**Chromatin-enriched fraction of G1-arrested wild-type Saccharomyces cerevisiae [1-236 of 4012]**

Wild-type budding yeast were arrested in G1 with the mating pheromone alpha-factor and left untreated. Proteins bound to chromatin were crosslinked with formaldehyde, enriched on a sucrose gradient, washed with urea and SDS, and quantified with isobaric tags.

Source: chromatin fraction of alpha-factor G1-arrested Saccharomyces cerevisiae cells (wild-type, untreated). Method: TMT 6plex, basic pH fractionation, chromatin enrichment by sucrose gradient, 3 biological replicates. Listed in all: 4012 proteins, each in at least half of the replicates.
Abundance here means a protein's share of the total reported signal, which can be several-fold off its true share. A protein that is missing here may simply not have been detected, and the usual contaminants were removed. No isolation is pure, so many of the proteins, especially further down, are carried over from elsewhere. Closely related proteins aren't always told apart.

TEF1: 14000 ppm, annotated in: cytoplasm and cytoskeleton; HTB1: 9400 ppm, annotated in: nucleus and chromosome; PMA1: 8500 ppm, annotated in: cell membrane; TY1B-PR1: 8100 ppm, annotated in: cytoplasm and nucleus; ENO2: 6300 ppm, annotated in: cytoplasm; RPA190: 5700 ppm, annotated in: nucleus and nucleolus; RPL3: 5700 ppm, annotated in: cytoplasm; RRP5: 5600 ppm, annotated in: nucleus and nucleolus; YEF3: 5600 ppm, annotated in: cytoplasm and cytosol; HSC82: 4900 ppm, annotated in: cytoplasm and mitochondrion; NOP1: 4900 ppm, annotated in: nucleus and nucleolus; SSA2: 4600 ppm, annotated in: cytoplasm and secreted; NOP56: 4600 ppm, annotated in: nucleus and nucleolus; PDC1: 4600 ppm, annotated in: cytoplasm and nucleus; SSB1: 4100 ppm, annotated in: cytoplasm; RPS1B: 3900 ppm, annotated in: cytoplasm; NOP58: 3800 ppm, annotated in: nucleus and nucleolus; RPL8B: 3800 ppm, annotated in: cytoplasm; ADH1: 3700 ppm, annotated in: cytoplasm; HHF1: 3600 ppm, annotated in: nucleus and chromosome.
PDR5: 3500 ppm, annotated in: cell membrane; RPA135: 3500 ppm, annotated in: nucleus and nucleolus; RPS24B: 3500 ppm, annotated in: cytoplasm; ISW1: 3300 ppm, annotated in: nucleus; SUP35: 3200 ppm, annotated in: cytoplasm; HTA1: 3200 ppm, annotated in: nucleus and chromosome; HHT1: 3200 ppm, annotated in: nucleus and chromosome; RPL1A: 3100 ppm, annotated in: cytoplasm; TOP2: 3000 ppm, annotated in: nucleus; RPL9A: 2900 ppm, annotated in: cytoplasm; RPL10: 2900 ppm, annotated in: cytoplasm; RPL4A: 2900 ppm, annotated in: cytoplasm and nucleus; CHD1: 2800 ppm, annotated in: nucleus; STH1: 2700 ppm, annotated in: nucleus; ACC1: 2700 ppm, annotated in: cytoplasm and endoplasmic reticulum; RPL2B: 2700 ppm, annotated in: cytoplasm; YDJ1: 2700 ppm, annotated in: cytoplasm and perinuclear region; PGK1: 2700 ppm, annotated in: cytoplasm and mitochondrion; RPL15A: 2700 ppm, annotated in: cytoplasm; RPL21A: 2600 ppm, annotated in: cytoplasm.
RSC8: 2600 ppm, annotated in: nucleus; RPS11B: 2600 ppm, annotated in: cytoplasm; RPS9B: 2500 ppm, annotated in: cytoplasm and nucleus; UTP10: 2500 ppm, annotated in: nucleus and nucleolus; PAB1: 2500 ppm, annotated in: cytoplasm and nucleus; RPS4B: 2400 ppm, annotated in: cytoplasm; RPS6A: 2300 ppm, annotated in: cytoplasm and nucleus; RPS23B: 2300 ppm, annotated in: cytoplasm; GUS1: 2300 ppm, annotated in: cytoplasm and mitochondrion; TOP1: 2300 ppm, annotated in: nucleus and nucleolus; SPT16: 2300 ppm, annotated in: nucleus and chromosome; RPS20: 2300 ppm, annotated in: cytoplasm; EFT1: 2300 ppm, annotated in: cytoplasm; RVB2: 2300 ppm, annotated in: nucleus and nucleoplasm; RPO21: 2200 ppm, annotated in: nucleus; RPL25: 2200 ppm, annotated in: cytoplasm; PRP43: 2200 ppm, annotated in: nucleus; NOP12: 2200 ppm, annotated in: nucleus and nucleolus; RPS7A: 2200 ppm, annotated in: cytoplasm and nucleus; DIP2: 2100 ppm, annotated in: nucleus and nucleolus.
TIF1: 2100 ppm, annotated in: cytoplasm; FAS2: 2100 ppm; FBA1: 2100 ppm; RPS2: 2100 ppm, annotated in: cytoplasm and nucleus; RPL7A: 2100 ppm, annotated in: cytoplasm; CBF5: 2100 ppm, annotated in: nucleus and nucleolus; NOC2: 2100 ppm, annotated in: nucleus and nucleolus; VMA1: 2000 ppm, annotated in: vacuole; FAS1: 2000 ppm; SCP160: 2000 ppm, annotated in: endoplasmic reticulum and nucleus; CDC19: 2000 ppm; RPL18A: 2000 ppm, annotated in: cytoplasm; RPL19A: 2000 ppm, annotated in: cytoplasm; NOP4: 2000 ppm, annotated in: nucleus and nucleolus; RPL5: 2000 ppm, annotated in: cytoplasm and nucleus; HTB2: 2000 ppm, annotated in: nucleus and chromosome; RPL16B: 2000 ppm, annotated in: cytoplasm; RPL24A: 2000 ppm, annotated in: cytoplasm; UTP22: 1900 ppm, annotated in: nucleus and nucleolus; RPL32: 1900 ppm, annotated in: cytoplasm.
RPL20B: 1900 ppm, annotated in: cytoplasm; ACT1: 1900 ppm, annotated in: cytoplasm and cytoskeleton; VPS1: 1900 ppm, annotated in: cytoplasm and cytoskeleton; RPS31: 1900 ppm, annotated in: cytoplasm and nucleus; MDJ1: 1900 ppm, annotated in: mitochondrion; RPA49: 1900 ppm, annotated in: nucleus and nucleolus; SAM1: 1900 ppm; HAS1: 1900 ppm, annotated in: nucleus and nucleolus; RPS3: 1900 ppm, annotated in: cytoplasm; RPB2: 1800 ppm, annotated in: nucleus; UTP7: 1800 ppm, annotated in: nucleus and nucleolus; INO80: 1800 ppm, annotated in: nucleus; RPL26B: 1800 ppm, annotated in: cytoplasm; RPL6A: 1800 ppm, annotated in: cytoplasm; NOP13: 1800 ppm, annotated in: nucleus and nucleolus; RVB1: 1800 ppm, annotated in: nucleus; NSR1: 1800 ppm, annotated in: nucleus and nucleolus; RPS18B: 1700 ppm, annotated in: cytoplasm; NSP1: 1700 ppm, annotated in: nucleus and nuclear pore complex; URA2: 1700 ppm, annotated in: cytoplasm.
NET1: 1700 ppm, annotated in: nucleus and nucleolus; RPL27A: 1700 ppm, annotated in: cytoplasm; UTP21: 1700 ppm, annotated in: nucleus and nucleolus; SPT5: 1700 ppm, annotated in: nucleus and mitochondrion; IST2: 1700 ppm, annotated in: cell membrane; EIS1: 1700 ppm, annotated in: cytoplasmic granule and cell membrane; ABF2: 1700 ppm, annotated in: mitochondrion and nucleus; RPS15: 1700 ppm, annotated in: cytoplasm; TY2B-OR2: 1600 ppm, annotated in: cytoplasm and nucleus; RPS8A: 1600 ppm, annotated in: cytoplasm; PWP2: 1600 ppm, annotated in: nucleus and nucleolus; SSC1: 1600 ppm, annotated in: mitochondrion; UTP4: 1600 ppm, annotated in: nucleus and nucleolus; BMS1: 1600 ppm, annotated in: cytoplasm and nucleus; BFR1: 1600 ppm; TAF5: 1600 ppm, annotated in: nucleus; TAF1: 1600 ppm, annotated in: nucleus; SPT6: 1600 ppm, annotated in: nucleus and chromosome; RPL43A: 1600 ppm, annotated in: cytoplasm; MYO2: 1600 ppm, annotated in: bud neck and bud tip.
SSE1: 1600 ppm, annotated in: cytoplasm; SUP45: 1500 ppm, annotated in: cytoplasm; GRS1: 1500 ppm, annotated in: cytoplasm and mitochondrion; POB3: 1500 ppm, annotated in: nucleus and chromosome; MAK21: 1500 ppm, annotated in: nucleus and nucleolus; RPP0: 1500 ppm, annotated in: cytoplasm; DBP3: 1500 ppm, annotated in: nucleus and nucleolus; UTP13: 1500 ppm, annotated in: nucleus and nucleolus; HCA4: 1500 ppm, annotated in: nucleus and nucleolus; SST2: 1500 ppm; EBP2: 1500 ppm, annotated in: nucleus and nucleolus; CIC1: 1500 ppm, annotated in: nucleus and nucleolus; IOC4: 1500 ppm, annotated in: nucleus; RPL11A: 1500 ppm, annotated in: cytoplasm and nucleus; NAN1: 1500 ppm, annotated in: nucleus and nucleolus; TEF4: 1500 ppm, annotated in: cytoplasm; TY3B-G: 1500 ppm, annotated in: cytoplasm and nucleus; RPL17A: 1400 ppm, annotated in: cytoplasm; DED1: 1400 ppm, annotated in: cytoplasm; RFA1: 1400 ppm, annotated in: nucleus.
RPL36B: 1400 ppm, annotated in: cytoplasm; RPS16A: 1400 ppm, annotated in: cytoplasm; RPS25A: 1400 ppm, annotated in: cytoplasm; TDH3: 1400 ppm, annotated in: cytoplasm and mitochondrion; SOF1: 1300 ppm, annotated in: nucleus and nucleolus; FKS1: 1300 ppm, annotated in: mitochondrion and cell membrane; KRE33: 1300 ppm, annotated in: nucleus and nucleolus; RPL23B: 1300 ppm, annotated in: cytoplasm; RPO31: 1300 ppm, annotated in: nucleus; CDC14: 1300 ppm, annotated in: nucleus and nucleolus; SNQ2: 1300 ppm, annotated in: membrane; RPL42B: 1300 ppm, annotated in: cytoplasm; RPS10A: 1300 ppm, annotated in: cytoplasm; FUN12: 1300 ppm, annotated in: cytoplasm; ROK1: 1300 ppm, annotated in: nucleus and nucleolus; ARP7: 1300 ppm, annotated in: nucleus; RPL31A: 1300 ppm, annotated in: cytoplasm; UTP9: 1200 ppm, annotated in: nucleus and nucleolus; ENP2: 1200 ppm, annotated in: nucleus and nucleolus; RPS14B: 1200 ppm, annotated in: cytoplasm and nucleus.
RET1: 1200 ppm, annotated in: nucleus; UTP18: 1200 ppm, annotated in: nucleus and nucleolus; RPG1: 1200 ppm, annotated in: cytoplasm; UTP20: 1200 ppm, annotated in: cytoplasm and nucleus; TCB3: 1200 ppm, annotated in: cell membrane and endoplasmic reticulum; RPS17A: 1200 ppm, annotated in: cytoplasm; SMC4: 1200 ppm, annotated in: nucleus and cytoplasm; RPL35A: 1200 ppm, annotated in: cytoplasm; ASC1: 1200 ppm, annotated in: cytoplasm; HOS3: 1200 ppm, annotated in: nucleus; OLA1: 1200 ppm, annotated in: cytoplasm; GPM1: 1200 ppm, annotated in: cytoplasm and mitochondrion; STM1: 1200 ppm, annotated in: cytoplasm and nucleus; MOT1: 1200 ppm, annotated in: mitochondrion and nucleus; VMA2: 1200 ppm, annotated in: vacuole; VAS1: 1200 ppm, annotated in: cytoplasm and mitochondrion; URB1: 1100 ppm, annotated in: nucleus and nucleolus; RPL13A: 1100 ppm, annotated in: cytoplasm; YTA7: 1100 ppm, annotated in: chromosome and centromere; RSC58: 1100 ppm, annotated in: nucleus.
KRS1: 1100 ppm, annotated in: cytoplasm; CDC60: 1100 ppm, annotated in: cytoplasm; PSA1: 1100 ppm, annotated in: cytoplasm; PFK1: 1100 ppm, annotated in: cytoplasm and mitochondrion; UTP6: 1100 ppm, annotated in: nucleus and nucleolus; GUA1: 1100 ppm, annotated in: cytoplasm and cytosol; MIS1: 1100 ppm, annotated in: mitochondrion; HXK2: 1100 ppm; RPL30: 1100 ppm, annotated in: cytoplasm; NOP2: 1100 ppm, annotated in: nucleus and nucleolus; SMC2: 1100 ppm, annotated in: nucleus and cytoplasm; UTP8: 1100 ppm, annotated in: nucleus and nucleolus; POM152: 1100 ppm, annotated in: nucleus and nuclear pore complex; RLP7: 1100 ppm, annotated in: nucleus and nucleolus; BUD22: 1100 ppm, annotated in: nucleus; RPL14B: 1100 ppm, annotated in: cytoplasm; ERB1: 1100 ppm, annotated in: nucleus and nucleolus; RPS12: 1100 ppm, annotated in: cytoplasm; RPS5: 1100 ppm, annotated in: cytoplasm; ARP5: 1100 ppm, annotated in: nucleus.
HMO1: 1100 ppm, annotated in: nucleus and nucleolus; NIP1: 1100 ppm, annotated in: cytoplasm; MPP10: 1100 ppm, annotated in: nucleus and nucleolus; ASN1: 1100 ppm; RPS13: 1100 ppm, annotated in: cytoplasm; URA7: 1000 ppm; SNU13: 1000 ppm, annotated in: nucleus and nucleolus; ALA1: 1000 ppm, annotated in: cytoplasm and mitochondrion; TAF2: 1000 ppm, annotated in: nucleus; YOR1: 1000 ppm, annotated in: cell membrane; ARB1: 1000 ppm, annotated in: cytoplasm and nucleus; BDF1: 1000 ppm, annotated in: nucleus; NOP9: 1000 ppm, annotated in: nucleus and nucleolus; NOP14: 1000 ppm, annotated in: nucleus and nucleolus; UTP11: 1000 ppm, annotated in: nucleus and nucleolus; SRP40: 1000 ppm; ILS1: 1000 ppm, annotated in: cytoplasm; ARP4: 1000 ppm, annotated in: nucleus; GFA1: 1000 ppm; MGM101: 1000 ppm, annotated in: mitochondrion.
RPL28: 990 ppm, annotated in: cytoplasm; MDN1: 990 ppm, annotated in: nucleus and nucleolus; MRD1: 990 ppm, annotated in: nucleus; CLU1: 990 ppm, annotated in: cytoplasm; SSZ1: 980 ppm, annotated in: cytoplasm; SEN1: 980 ppm, annotated in: nucleus; YHB1: 980 ppm, annotated in: cytoplasm; THS1: 970 ppm, annotated in: cytoplasm; YHR020W: 970 ppm; PWP1: 960 ppm; NOP7: 950 ppm, annotated in: nucleus and nucleolus; CPR1: 940 ppm, annotated in: cytoplasm and nucleus; PUF6: 930 ppm, annotated in: bud tip and nucleus; IOC2: 920 ppm, annotated in: nucleus; PXR1: 920 ppm, annotated in: nucleus and nucleolus; UTP15: 920 ppm, annotated in: nucleus and nucleolus.

Alongside core histones, RNA polymerase I subunits, nucleolar proteins such as NOP1, NOP56 and NOP58, and remodelers such as ISW1, CHD1, STH1 and RSC8 rank high. Very abundant cytoplasmic and membrane proteins also appear near the top, including TEF1, glycolytic enzymes, ribosomal proteins and the plasma membrane ATPase PMA1. The preparation is therefore an enrichment rather than pure chromatin.